Title: Homo sapiens LSS, Lanosterol synthase [P48449] (entries 1 to 250 of 1001)

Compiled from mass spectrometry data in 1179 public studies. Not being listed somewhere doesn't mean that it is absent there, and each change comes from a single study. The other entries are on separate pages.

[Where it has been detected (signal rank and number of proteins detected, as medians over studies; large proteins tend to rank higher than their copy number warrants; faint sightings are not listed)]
- iPSC-derived midbrain progenitor cells [#150 of 6700 (1 study)]
- SaOS-2 cells [#210 of 7000 (1 study)]
- jejunal enteroids [#230 of 6700 (1 study)]
- lung microvascular endothelial cells [#200 of 4600 (1 study)]
- NCI-H660 cells [#320 of 9500 (1 study)]
- NT2-D1 cells [#230 of 4800 (1 study)]
- brain organoids (Homo sapiens with Oropouche virus) [#250 of 5200 (1 study)]
- cardiac organoids [#280 of 5200 (2 studies, 220 to 350)]
- N/TERT-1 keratinocytes [#350 of 6900 (1 study)]
- VM-Cub-1 cells [#240 of 2400 (1 study)]
- intestinal organoid monolayers (Homo sapiens with microbial community) [#390 of 6300 (1 study)]
- enteroids [#420 of 6300 (1 study)]
- cultured adipocytes [#410 of 6000 (1 study)]
- glioblastoma stem cells [#310 of 2900 (2 studies, 200 to 410)]
- colon organoids [#330 of 3300 (3 studies, 310 to 1300)]
- LGG275 astrocytoma cells [#440 of 5300 (1 study)]
- neuroepithelial stem cells [#360 of 3200 (1 study)]
- ventricular zone [#320 of 2600 (1 study)]
- HBLAK cells [#310 of 2400 (1 study)]
- RC-K8 cells [#560 of 7800 (1 study)]
- limbal epithelial stem cells [#410 of 4100 (1 study)]
- prostate cancer organoids [#580 of 7100 (1 study)]
- liver spheroids [#430 of 3700 (2 studies, 400 to 450)]
- OCI-Ly1 cells [#630 of 7900 (1 study)]
- Huh7 cells (Homo sapiens with Severe acute respiratory syndrome coronavirus 2) [#620 of 7600 (1 study)]
- intestinal epithelial cell monolayers [#520 of 5500 (1 study)]
- hepatocytes [#430 of 3500 (7 studies, 350 to 720)]
- valve interstitial cells [#630 of 7600 (1 study)]
- cervical squamous cell carcinoma cells [#590 of 6300 (1 study)]
- GAMG cells [#620 of 7000 (2 studies, 260 to 990)]
- GSC456 glioblastoma stem cells [#630 of 7000 (1 study)]
- adipocytes [#460 of 3700 (2 studies, 250 to 670)]
- liver sinusoidal endothelial cells [#630 of 6800 (1 study)]
- organotypic epidermis [#620 of 6700 (1 study)]
- Huh7 cells (Homo sapiens with MERS coronavirus) [#640 of 6900 (1 study)]
- iPSC-derived neuronal cells [#680 of 7600 (1 study)]
- hepatic stellate cells [#630 of 6400 (1 study)]
- iPSC-derived neural cells [#720 of 8300 (1 study)]
- differentiated neural progenitor cells [#610 of 5900 (1 study)]
- K029A cells [#650 of 6600 (1 study)]
- granulosa cells [#510 of 4000 (4 studies, 450 to 710)]
- Tig120 fibroblasts [#470 of 3500 (1 study)]
- lentoid bodies [#770 of 8700 (1 study)]
- primary hepatocytes [#580 of 4900 (3 studies, 550 to 860)]
- SET-2 cells [#640 of 5900 (1 study)]
- cortical plate [#430 of 2600 (1 study)]
- iPSC-derived astrocytes [#700 of 6800 (4 studies, 490 to 1300)]
- bladder cancer cell lines [#600 of 4900 (1 study)]
- SW1463 cells [#810 of 8600 (1 study)]
- COR-L24 cells [#800 of 8500 (1 study)]
- NUGC-4 cells [#430 of 2300 (1 study)]
- bronchial epithelial cells [#600 of 4600 (2 studies, 420 to 780)]
- liver [#610 of 4700 (21 studies, middle half 500 to 800)]
- cortical organoids [#640 of 4900 (4 studies, 420 to 890)]
- retinal pigment epithelium [#790 of 7100 (1 study)]
- pancreatic β-like cell spheroids [#460 of 2400 (1 study)]
- proximal tubular epithelial cells [#770 of 6400 (1 study)]
- iPSC-derived podocytes [#570 of 3400 (1 study)]
- SCC13 cells [#640 of 4400 (1 study)]
- induced neurons [#750 of 5900 (5 studies, 420 to 940)]
- osteoblasts [#830 of 7100 (1 study)]
- iPSC-derived endothelial cells [#810 of 6700 (1 study)]
- RH36 cells [#640 of 4300 (1 study)]
- iPSC-derived neurons [#810 of 6800 (6 studies, 420 to 2600)]
- iPSC-derived cortical neurons [#730 of 5500 (2 studies, 460 to 1000)]
- OVCAR-3 cells [#930 of 8700 (2 studies, 550 to 1300)]
- pancreatic stellate cells [#660 of 4200 (1 study)]
- patient-derived tumoroids [#820 of 6600 (1 study)]
- bone marrow stromal stem cells [#620 of 3700 (1 study)]
- gingival epithelial cells [#340 of 1100 (1 study)]
- induced hepatocytes [#780 of 5900 (1 study)]
- CuFi-5 cells [#620 of 3700 (1 study)]
- 1321N1 cells [#1100 of 11000 (1 study)]
- adrenal gland [#820 of 6300 (3 studies, 440 to 1200)]
- astrocytes (Homo sapiens with Human immunodeficiency virus 1 with Severe acute respiratory syndrome coronavirus 2) [#790 of 5600 (1 study)]
- pancreatic duct-like organoids [#760 of 5200 (2 studies, 660 to 870)]
- cancer-associated fibroblasts [#880 of 6700 (2 studies, 800 to 950)]
- astrocytes (Homo sapiens with Severe acute respiratory syndrome coronavirus 2) [#800 of 5600 (1 study)]
- glioma stem cells [#910 of 7000 (3 studies, 730 to 1200)]
- myospheres [#540 of 2500 (1 study)]
- Mast97 cells [#1000 of 8700 (1 study)]
- iPSC-derived dopaminergic neurons [#1000 of 8800 (1 study)]
- N/TERT keratinocytes [#760 of 4700 (1 study)]
- bronchial epithelial cells (Homo sapiens with Severe acute respiratory syndrome coronavirus 2) [#810 of 5400 (1 study)]
- metastatic pancreatic ductal adenocarcinoma tumor [#930 of 7000 (1 study)]
- Ewing sarcoma cells [#950 of 7300 (1 study)]
- NB1 cells [#1000 of 8300 (2 studies, 730 to 1300)]
- brown adipocytes [#620 of 3100 (1 study)]
- cerebral organoids [#850 of 5700 (8 studies, middle half 690 to 1200)]
- olfactory neuroepithelial cells [#610 of 2900 (1 study)]
- 3D bone model [#660 of 3300 (1 study)]
- placenta barrier model [#960 of 7000 (1 study)]
- bronchial epithelial cells (Homo sapiens with Severe acute respiratory syndrome-related coronavirus) [#850 of 5400 (1 study)]
- chorionic villi [#390 of 1100 (2 studies, 350 to 430)]
- hepatocyte spheroids [#650 of 3200 (3 studies, 310 to 960)]
- cardiac microtissue [#660 of 3300 (1 study)]
- MEL202 R625G-DEG cells [#1000 of 7900 (1 study)]
- embryonic stem cells [#980 of 7100 (6 studies, 430 to 1900)]
- Huh7 cells [#980 of 7000 (12 studies, middle half 560 to 1500)]
- VCaP cells [#940 of 6300 (2 studies, 860 to 1000)]
- pericytes [#960 of 6500 (1 study)]
- neural stem cells [#1100 of 8400 (2 studies, 590 to 1600)]
- Huh7 cells (Homo sapiens with SARS coronavirus) [#960 of 6500 (1 study)]
- MM.1S cells [#900 of 5600 (8 studies, middle half 670 to 1100)]
- keratinocytes [#760 of 4000 (5 studies, 560 to 1300)]
- bone marrow mesenchymal stem cells [#890 of 5500 (2 studies, 650 to 1100)]
- mesangial cells [#1000 of 6800 (1 study)]
- LX-2 cells [#1000 of 7300 (2 studies, 780 to 1300)]
- CD4+ CAR-T cells [#860 of 5100 (1 study)]
- endothelial cells [#800 of 4300 (1 study)]
- double-positive cells [#930 of 5800 (1 study)]
- RPMI-8226 cells [#970 of 6200 (2 studies, 780 to 1200)]
- CD8+ CAR-T cells [#990 of 6400 (1 study)]
- adipose tissue mast cells [#680 of 3000 (1 study)]
- KYSE-270 cells [#1100 of 8300 (1 study)]
- epidermal keratinocytes [#730 of 3400 (2 studies, 190 to 1300)]
- SF188 cells [#660 of 2800 (1 study)]
- cultured cancer cells [#1200 of 8300 (1 study)]
- induced pluripotent stem cells [#1100 of 7200 (19 studies, middle half 810 to 1600)]
- Ramos cells [#970 of 5500 (4 studies, 840 to 1400)]
- brain microvascular endothelial cells [#910 of 4900 (5 studies, 300 to 950)]
- MDA-MB-468 cells [#980 of 5600 (5 studies, 430 to 1800)]
- transplanted colon organoids [#900 of 4700 (1 study)]
- intestine [#670 of 2600 (1 study)]
- JJN-3 cells [#1200 of 8400 (1 study)]
- 1BR3-hTERT cells [#1200 of 7400 (1 study)]
- SNU-423 cells [#1100 of 6600 (1 study)]
- ARPE-19 cells [#1100 of 6600 (2 studies, 920 to 1300)]
- differentiated neurons [#760 of 3200 (1 study)]
- KGN cells [#870 of 4100 (3 studies, 820 to 2100)]
- kidney tubular epithelial cells [#1300 of 9200 (1 study)]
- stem cell-derived cerebral organoids [#1000 of 5600 (1 study)]
- CHP-212 cells [#600 of 1900 (1 study)]
- craniopharyngioma [#820 of 3600 (1 study)]
- pancreas [#1100 of 6200 (3 studies, 940 to 1800)]
- glioblastoma cells [#1100 of 6400 (5 studies, 780 to 1400)]
- colon goblet cells [#1100 of 6800 (1 study)]
- SW1710 cells [#700 of 2500 (1 study)]
- LS1034 cells [#1200 of 7900 (1 study)]
- H4 cells [#1000 of 5100 (1 study)]
- SU.86.86 cells [#1200 of 7900 (1 study)]
- LNCaP cells [#1100 of 6000 (7 studies, 540 to 2300)]
- LS180 cells [#1500 of 11000 (1 study)]
- iPSC-derived cardiac cells [#1200 of 6800 (1 study)]
- iPSC-derived microglia [#1100 of 6500 (3 studies, 860 to 1600)]
- 293T cells (Homo sapiens with Severe acute respiratory syndrome coronavirus 2) [#1200 of 7600 (1 study)]
- neural progenitor cells [#1100 of 6500 (4 studies, 880 to 1200)]
- A549-hACE2 cells [#1200 of 6700 (1 study)]
- MOLT-4 cells [#1100 of 5600 (2 studies, 780 to 1300)]
- dermal lymphatic endothelial cells [#960 of 4600 (1 study)]
- prostate tumor orthograft (Homo sapiens with Mus musculus) [#770 of 3000 (1 study)]
- Hep3B2.1-7 cells [#1200 of 6600 (1 study)]
- H9 embryonic stem cells [#960 of 4600 (1 study)]
- MCF7 and T47D cells [#1200 of 7400 (1 study)]
- MIA PaCa-2 cells [#1000 of 5200 (11 studies, middle half 880 to 1500)]
- skin mast cells [#780 of 2900 (1 study)]
- podocytes [#780 of 2900 (1 study)]
- A673 cells [#1100 of 5900 (2 studies, 800 to 1500)]
- PNT1A cells [#1100 of 5300 (1 study)]
- hCMEC/D3 cells [#1100 of 5500 (2 studies, 1000 to 1100)]
- embryoid bodies [#1300 of 7200 (1 study)]
- HAP1 cells [#1200 of 7000 (12 studies, middle half 1100 to 1500)]
- cholangiocytes [#1300 of 7500 (1 study)]
- 92-1 cells [#800 of 2900 (1 study)]
- fibroblasts (Homo sapiens with Human betaherpesvirus 5) [#1200 of 6900 (1 study)]
- hTERT RPE-1 cells [#1300 of 7100 (3 studies, 1000 to 2700)]
- HFFF-TERT fibroblasts (Homo sapiens with human cytomegalovirus) [#1100 of 5800 (1 study)]
- hepatic progenitor cells [#870 of 3400 (1 study)]
- hepatocyte-like cells [#860 of 3300 (1 study)]
- A549-hACE2 cells (Homo sapiens with Severe acute respiratory syndrome coronavirus 2) [#1200 of 6700 (1 study)]
- epidermis [#720 of 2300 (3 studies, 500 to 1700)]
- Huh-7 Lunet cells [#780 of 2700 (1 study)]
- NCH82 cells [#770 of 2600 (1 study)]
- synovial fibroblasts [#1200 of 6000 (1 study)]
- U-87 MG cells [#1100 of 5200 (4 studies, 710 to 1400)]
- occipital artery [#980 of 4200 (1 study)]
- Caco-2 cells (Homo sapiens with Severe acute respiratory syndrome coronavirus 2) [#1100 of 5100 (4 studies, 850 to 1800)]
- telencephalic organoids [#1200 of 5900 (1 study)]
- Hs 578T cells [#1100 of 5600 (2 studies, 880 to 1400)]
- astrocytes [#960 of 4000 (3 studies, 640 to 1500)]
- pluripotent stem cell-derived neurons [#980 of 4100 (1 study)]
- adrenal medulla [#760 of 2400 (1 study)]
- iPSC-derived midbrain dopaminergic neurons [#1300 of 6800 (2 studies, 1100 to 1400)]
- pericytes (Homo sapiens with Human immunodeficiency virus 1 with Severe acute respiratory syndrome coronavirus 2) [#1200 of 6500 (1 study)]
- OPM-2 cells [#1400 of 8100 (1 study)]
- MAST109 cells [#1400 of 8700 (1 study)]
- THP-1 macrophages (Homo sapiens with Vaccinia virus) [#1300 of 7200 (1 study)]
- Caco-2 cells [#1100 of 4900 (6 studies, 750 to 1300)]
- iPSC-derived retinal pigment epithelium [#1400 of 7600 (1 study)]
- CaOV3 cells [#1100 of 5000 (1 study)]
- prostate [#1100 of 4700 (2 studies, 460 to 1700)]
- thoracic aorta [#1300 of 6800 (1 study)]
- neurons [#1200 of 5800 (1 study)]
- urothelial tumor cells [#960 of 3700 (1 study)]
- pericytes (Homo sapiens with Severe acute respiratory syndrome coronavirus 2) [#1300 of 6500 (1 study)]
- fibroblasts [#1300 of 6800 (5 studies, 570 to 2000)]
- dermal fibroblasts [#1200 of 5300 (10 studies, middle half 920 to 1400)]
- HepG2 cells [#1200 of 5800 (21 studies, middle half 900 to 1800)]
- NIH:OVCAR-3 cells [#1100 of 4900 (1 study)]
- temporal artery [#1000 of 4200 (1 study)]
- TT cells [#1400 of 8100 (1 study)]
- trophoblast stem cells [#1200 of 5200 (2 studies, 850 to 1500)]
- iPSC-derived astrocytes (Homo sapiens with JC polyomavirus) [#1400 of 7600 (1 study)]
- epidermis of skin equivalent [#970 of 3700 (1 study)]
- bile duct [#1100 of 4600 (1 study)]
- CHLA-266 cells [#850 of 2700 (1 study)]
- BEAS-2B cells [#810 of 2500 (3 studies, 460 to 1400)]
- anterior lens capsule [#1200 of 5500 (1 study)]
- SNU-387 cells [#1300 of 6300 (2 studies, 1200 to 1400)]
- cultured breast cell line [#1400 of 6900 (1 study)]
- KURAMOCHI cells [#1200 of 5100 (1 study)]
- D283 Med cells [#1600 of 9600 (1 study)]
- KMS-34 cells [#1100 of 4700 (1 study)]
- IMR-90 cells [#1400 of 7500 (1 study)]
- MKN45 cells [#820 of 2400 (1 study)]
- LP-1 cells [#1500 of 8100 (1 study)]
- esophagus [#1000 of 3800 (4 studies, 94 to 1900)]
- prostate cancer cells [#1400 of 7100 (3 studies, 810 to 2300)]
- exocrine pancreas [#1300 of 5800 (2 studies, 840 to 1700)]
- stem cell-derived cardiomyocyte aggregates [#1100 of 4000 (1 study)]
- trophectoderm stem cells [#920 of 3000 (1 study)]
- iris [#890 of 2800 (1 study)]
- HBEC3-KT cells [#1200 of 4600 (1 study)]
- UPMM2 cells [#930 of 3000 (1 study)]
- breast [#1300 of 5900 (3 studies, 1000 to 1900)]
- Jurkat cells [#1400 of 6300 (16 studies, middle half 970 to 1800)]
- SW480 and SW620 cells [#1000 of 3700 (1 study)]
- iPSC-derived cardioids [#1200 of 4600 (1 study)]
- OKF6/TERT1 cells [#1100 of 4100 (1 study)]
- HSMM-C3 cells [#1100 of 4100 (1 study)]
- meibomian gland carcinoma cells [#1100 of 3800 (1 study)]
- HL-60 cells [#1300 of 5700 (3 studies, 880 to 2600)]
- Huh7 cells (Homo sapiens with Dengue virus) [#740 of 1800 (1 study)]
- T24 cells [#1400 of 6400 (2 studies, 840 to 1900)]
- osteosarcoma cells [#1500 of 7100 (1 study)]
- CD4+ T cells [#1500 of 7700 (2 studies, 700 to 2400)]
- SW1990 cells [#1500 of 7000 (1 study)]
- HFE145 cells [#860 of 2400 (1 study)]
- PSN1 cells [#1700 of 8900 (1 study)]
- MCF-7 cells [#1200 of 4600 (32 studies, middle half 930 to 1600)]
- RD cells [#1500 of 7700 (2 studies, 1300 to 1800)]
- nasal epithelium ALI culture [#1200 of 4300 (1 study)]
- Calu-3 cells [#1500 of 7400 (2 studies, 900 to 2200)]
- cardiac fibroblasts [#1000 of 3200 (2 studies, 670 to 1300)]
- nasal epithelium ALI culture (Homo sapiens with Severe acute respiratory syndrome coronavirus 2) [#1200 of 4300 (1 study)]
- skin fibroblasts [#1100 of 3900 (8 studies, middle half 1000 to 1700)]
- Calu-3 cells (Homo sapiens with Severe acute respiratory syndrome coronavirus 2) [#1500 of 7400 (4 studies, 560 to 2100)]
- JeKo-1 cells [#1300 of 5500 (1 study)]
- dermal microvascular endothelial cells [#1500 of 6700 (2 studies, 1400 to 1600)]
- sperm [#1200 of 4000 (7 studies, 680 to 2100)]